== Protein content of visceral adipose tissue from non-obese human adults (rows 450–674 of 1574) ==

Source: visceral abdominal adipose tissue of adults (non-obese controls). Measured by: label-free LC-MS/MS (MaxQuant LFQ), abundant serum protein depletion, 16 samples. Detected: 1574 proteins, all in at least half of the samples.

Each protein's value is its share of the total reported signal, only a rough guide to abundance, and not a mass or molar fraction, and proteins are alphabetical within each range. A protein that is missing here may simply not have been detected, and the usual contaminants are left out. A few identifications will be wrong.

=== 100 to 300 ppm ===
- ACADVL Very long-chain specific acyl-CoA dehydrogenase, mitochondrial
- ACAT2 Acetyl-CoA acetyltransferase, cytosolic
- ACLY ATP-citrate synthase
- ADD1 Alpha-adducin
- AIFM1 Apoptosis-inducing factor 1, mitochondrial
- AK1 Adenylate kinase isoenzyme 1
- ALDH1A2 Retinal dehydrogenase 2
- ANK1 Ankyrin-1
- ANP32A Acidic leucine-rich nuclear phosphoprotein 32 family member A
- ANXA8 Annexin A8
- APEX1 DNA repair nuclease/redox regulator APEX1
- APOA2 Apolipoprotein A-II
- APOH Beta-2-glycoprotein 1
- ARHGAP1 Rho GTPase-activating protein 1
- ASS1 Argininosuccinate synthase
- ATP5F1D ATP synthase F(1) complex subunit delta, mitochondrial
- ATP5PD ATP synthase peripheral stalk subunit d, mitochondrial
- ATP5PF ATP synthase peripheral stalk subunit F6, mitochondrial
- B2M Beta-2-microglobulin
- BANF1 Barrier-to-autointegration factor
- BDH2 Dehydrogenase/reductase SDR family member 6
- BGN Biglycan
- CACYBP Calcyclin-binding protein
- CAPG Macrophage-capping protein
- CCT2 T-complex protein 1 subunit beta
- CD163 Scavenger receptor cysteine-rich type 1 protein M130
- CD59 CD59 glycoprotein
- CD81 CD81 antigen
- CNN1 Calponin-1
- CNPY2 Protein canopy homolog 2
- COL15A1 Collagen alpha-1(XV) chain
- COL18A1 Collagen alpha-1(XVIII) chain
- COL6A1 Collagen alpha-1(VI) chain
- CORO1A Coronin-1A
- COX5A Cytochrome c oxidase subunit 5A, mitochondrial
- COX6B1 Cytochrome c oxidase subunit 6B1
- CRIP2 Cysteine-rich protein 2
- CSAD Cysteine sulfinic acid decarboxylase
- CTSZ Cathepsin Z
- DBNL Drebrin-like protein
- DCTN2 Dynactin subunit 2
- DCXR L-xylulose reductase
- DDX39B Spliceosome RNA helicase DDX39B
- EEF1B2 Elongation factor 1-beta
- EPHX1 Epoxide hydrolase 1
- ERP29 Endoplasmic reticulum resident protein 29
- ERP44 Endoplasmic reticulum resident protein 44
- EZR Ezrin
- FBLN5 Fibulin-5
- FH Fumarate hydratase, mitochondrial
- G6PD Glucose-6-phosphate 1-dehydrogenase
- GNAI1 Guanine nucleotide-binding protein G(i) subunit alpha-1
- GNB2 Guanine nucleotide-binding protein G(I)/G(S)/G(T) subunit beta-2
- GOT1 Aspartate aminotransferase, cytoplasmic
- GPT Alanine aminotransferase 1
- H1-2 Histone H1.2
- H6PD GDH/6PGL endoplasmic bifunctional protein
- HAGH Hydroxyacylglutathione hydrolase, mitochondrial
- HIBCH 3-hydroxyisobutyryl-CoA hydrolase, mitochondrial
- HNRNPH1 Heterogeneous nuclear ribonucleoprotein H
- HNRNPL Heterogeneous nuclear ribonucleoprotein L
- HNRNPUL2 Heterogeneous nuclear ribonucleoprotein U-like protein 2
- HSPA4 Heat shock 70 kDa protein 4
- ILF2 Interleukin enhancer-binding factor 2
- ILF3 Interleukin enhancer-binding factor 3
- ISOC1 Isochorismatase domain-containing protein 1
- MAPK1 Mitogen-activated protein kinase 1
- MGST1 Microsomal glutathione S-transferase 1
- MIF Macrophage migration inhibitory factor
- MPST 3-mercaptopyruvate sulfurtransferase
- MTAP S-methyl-5'-thioadenosine phosphorylase
- MTHFD1 C-1-tetrahydrofolate synthase, cytoplasmic
- NAPRT Nicotinate phosphoribosyltransferase
- NAXE NAD(P)H-hydrate epimerase
- NHERF1 Na(+)/H(+) exchange regulatory cofactor NHE-RF1
- NIPSNAP3A Protein NipSnap homolog 3A
- NQO1 NAD(P)H dehydrogenase [quinone] 1
- NUDT5 ADP-sugar pyrophosphatase
- OTUB1 Ubiquitin thioesterase OTUB1
- PAFAH1B1 Platelet-activating factor acetylhydrolase IB subunit beta
- PAFAH1B2 Platelet-activating factor acetylhydrolase IB subunit alpha2
- PALM Paralemmin-1
- PARVA Alpha-parvin
- PC Pyruvate carboxylase, mitochondrial
- PCYT2 Ethanolamine-phosphate cytidylyltransferase
- PDHB Pyruvate dehydrogenase E1 component subunit beta, mitochondrial
- PGRMC1 Membrane-associated progesterone receptor component 1
- PHPT1 14 kDa phosphohistidine phosphatase
- POSTN Periostin
- PPP2CB Serine/threonine-protein phosphatase 2A catalytic subunit beta isoform
- PSMB1 Proteasome subunit beta type-1
- PSMB2 Proteasome subunit beta type-2
- PSMB3 Proteasome subunit beta type-3
- PSMB5 Proteasome subunit beta type-5
- PSMB6 Proteasome subunit beta type-6
- PTBP1 Polypyrimidine tract-binding protein 1
- PTGES3 Prostaglandin E synthase 3
- RAB11B/RAB11A Ras-related protein Rab-11B
- RAB2A Ras-related protein Rab-2A
- RAN GTP-binding nuclear protein Ran
- RCN1 Reticulocalbin-1
- RPS12 Small ribosomal subunit protein eS12
- RRAS Ras-related protein R-Ras
- RSU1 Ras suppressor protein 1
- RTN3 Reticulon-3
- SERPIND1 Heparin cofactor 2
- SOD2 Superoxide dismutase [Mn], mitochondrial
- SRSF2 Serine/arginine-rich splicing factor 2
- SRSF3 Serine/arginine-rich splicing factor 3
- SSB Lupus La protein
- TSN Translin
- TUBB6 Tubulin beta-6 chain
- TXNRD1 Thioredoxin reductase 1, cytoplasmic
- UBE2V1 Ubiquitin-conjugating enzyme E2 variant 1
- XRCC5 X-ray repair cross-complementing protein 5
- ZYX Zyxin

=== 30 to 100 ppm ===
- AARS1 Alanine--tRNA ligase, cytoplasmic
- ACTA2/ACTG2 Actin, aortic smooth muscle
- AHCYL1 S-adenosylhomocysteine hydrolase-like protein 1
- AKR1D1 Aldo-keto reductase family 1 member D1
- ALOX15 Polyunsaturated fatty acid lipoxygenase ALOX15
- ANP32B Acidic leucine-rich nuclear phosphoprotein 32 family member B
- ANXA7 Annexin A7
- AP2B1 AP-2 complex subunit beta
- APEH Acylamino-acid-releasing enzyme
- APOD Apolipoprotein D
- BCAP31 B-cell receptor-associated protein 31
- C7 Complement component C7
- C8G Complement component C8 gamma chain
- CAPN1 Calpain-1 catalytic subunit
- CARHSP1 Calcium-regulated heat-stable protein 1
- CCT5 T-complex protein 1 subunit epsilon
- CDC37 Hsp90 co-chaperone Cdc37
- CMBL Carboxymethylenebutenolidase homolog
- CMPK1 UMP-CMP kinase
- CNN3 Calponin-3
- COL6A2 Collagen alpha-2(VI) chain
- CORO1B Coronin-1B
- CRK Adapter molecule crk
- CSTB Cystatin-B
- CTSC Dipeptidyl peptidase 1
- CTTN Src substrate cortactin
- CZIB CXXC motif containing zinc binding protein
- DLAT Dihydrolipoyllysine-residue acetyltransferase component of pyruvate dehydrogenase complex, mitochondrial
- DNPEP Aspartyl aminopeptidase
- DYNC1H1 Cytoplasmic dynein 1 heavy chain 1
- DYNC1I2 Cytoplasmic dynein 1 intermediate chain 2
- DYNLL2 Dynein light chain 2, cytoplasmic
- ECHDC1 Ethylmalonyl-CoA decarboxylase
- EIF4A1 Eukaryotic initiation factor 4A-I
- EIF4H Eukaryotic translation initiation factor 4H
- EML2 Echinoderm microtubule-associated protein-like 2
- EPB41L3 Band 4.1-like protein 3
- ERH Enhancer of rudimentary homolog
- FBP1 Fructose-1,6-bisphosphatase 1
- FMOD Fibromodulin
- GCLC Glutamate--cysteine ligase catalytic subunit
- GLUL Glutamine synthetase
- GNAS Guanine nucleotide-binding protein G(s) subunit alpha isoforms XLas
- GNG12 Guanine nucleotide-binding protein G(I)/G(S)/G(O) subunit gamma-12
- GNPDA1 Glucosamine-6-phosphate deaminase 1
- GPD1L Glycerol-3-phosphate dehydrogenase 1-like protein
- GPX4 Phospholipid hydroperoxide glutathione peroxidase GPX4
- H1-0 Histone H1.0
- HEBP1 Heme-binding protein 1
- HINT2 Adenosine 5'-monophosphoramidase HINT2
- HNMT Histamine N-methyltransferase
- HNRNPR Heterogeneous nuclear ribonucleoprotein R
- HSPA12A Heat shock 70 kDa protein 12A
- ILK Scaffold protein ILK
- ISOC2 Isochorismatase domain-containing protein 2
- IVD Isovaleryl-CoA dehydrogenase, mitochondrial
- KHSRP Far upstream element-binding protein 2
- LIMS1 LIM and senescent cell antigen-like-containing domain protein 1
- LMNB2 Lamin-B2
- LRPPRC Leucine-rich PPR motif-containing protein, mitochondrial
- LXN Latexin
- MAOB Amine oxidase [flavin-containing] B
- MAPRE1 Microtubule-associated protein RP/EB family member 1
- MFAP4 Microfibril-associated glycoprotein 4
- MYDGF Myeloid-derived growth factor
- NAGK N-acetyl-D-glucosamine kinase
- NANS N-acetylneuraminate-9-phosphate synthase
- NDRG1 Protein NDRG1
- NIT1 Deaminated glutathione amidase
- NQO2 Ribosyldihydronicotinamide dehydrogenase [quinone]
- NUCB1 Nucleobindin-1
- PA2G4 Proliferation-associated protein 2G4
- PCCB Propionyl-CoA carboxylase beta chain, mitochondrial
- PDHA1 Pyruvate dehydrogenase E1 component subunit alpha, somatic form, mitochondrial
- PDLIM5 PDZ and LIM domain protein 5
- PEPD Xaa-Pro dipeptidase
- PHB1 Prohibitin 1
- PLIN3 Perilipin-3
- PPP1CB Serine/threonine-protein phosphatase PP1-beta catalytic subunit
- PRXL2A Peroxiredoxin-like 2A
- PSMB7 Proteasome subunit beta type-7
- PSMB8 Proteasome subunit beta type-8
- PSME2 Proteasome activator complex subunit 2
- RAB7A Ras-related protein Rab-7a
- RAC1/RAC3 Ras-related C3 botulinum toxin substrate 1
- RAD23A UV excision repair protein RAD23 homolog A
- RPL12 Large ribosomal subunit protein uL11
- RPS21 Small ribosomal subunit protein eS21
- RPS27A/UBA52/UBB/… Ubiquitin-ribosomal protein eS31 fusion protein
- SEPTIN11 Septin-11
- SERPINF2 Alpha-2-antiplasmin
- SNCA Alpha-synuclein
- SNX2 Sorting nexin-2
- SNX3 Sorting nexin-3
- SPR Sepiapterin reductase
- STOM Stomatin
- SUCLA2 Succinate--CoA ligase [ADP-forming] subunit beta, mitochondrial
- SUCLG2 Succinate--CoA ligase [GDP-forming] subunit beta, mitochondrial
- TPPP3 Tubulin polymerization-promoting protein family member 3
- TRARG1 Trafficking regulator of GLUT4 1
- TUBA1A/TUBA3D/TUBA3C Tubulin alpha-1A chain
- TUFM Elongation factor Tu, mitochondrial
- TXNL1 Thioredoxin-like protein 1
- UQCRC2 Cytochrome b-c1 complex subunit 2, mitochondrial
- USP14 Ubiquitin carboxyl-terminal hydrolase 14
- VDAC1 Non-selective voltage-gated ion channel VDAC1
- VDAC2 Non-selective voltage-gated ion channel VDAC2
- VPS29 Vacuolar protein sorting-associated protein 29
- VPS35 Vacuolar protein sorting-associated protein 35